**TCDM_02137 (Aldehyde dehydrogenase), Trypanosoma cruzi**

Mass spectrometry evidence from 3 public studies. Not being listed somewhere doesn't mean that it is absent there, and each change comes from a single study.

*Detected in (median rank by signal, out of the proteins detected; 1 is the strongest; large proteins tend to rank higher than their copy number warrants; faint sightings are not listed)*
cultured cells [rank 250 of 3200 (3 studies, 240 to 600)]
cultured cells (Trypanosoma cruzi with Rattus norvegicus) [rank 1300 of 3100 (1 study)]

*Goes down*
Trypanosoma cruzi Sylvio X10 metacyclic trypomastigotes purified from culture vs Trypanosoma cruzi Sylvio X10 epimastigotes from axenic culture; metacyclic trypomastigotes vs epimastigotes: 2.1x (n=4)
Trypanosoma cruzi Sylvio X10 amastigotes purified from infected H9-C2 cardiomyocyte cultures vs Trypanosoma cruzi Sylvio X10 epimastigotes from axenic culture; amastigotes vs epimastigotes: 5.6x (n=4)
Trypanosoma cruzi Sylvio X10 cell culture-derived trypomastigotes from infected H9-C2 cardiomyocyte cultures vs Trypanosoma cruzi Sylvio X10 epimastigotes from axenic culture; cell-derived trypomastigotes vs epimastigotes: 2.9x (n=4)